Title: AP3B2 AP-3 complex subunit beta in Sus scrofa

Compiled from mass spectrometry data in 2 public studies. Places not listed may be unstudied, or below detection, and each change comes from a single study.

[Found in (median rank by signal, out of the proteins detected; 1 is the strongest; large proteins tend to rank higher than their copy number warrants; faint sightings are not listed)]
* cerebral cortex	no. 500 of 4600 (1 study)
* caudate nucleus	no. 560 of 5100 (1 study)
* pituitary gland	no. 780 of 6400 (1 study)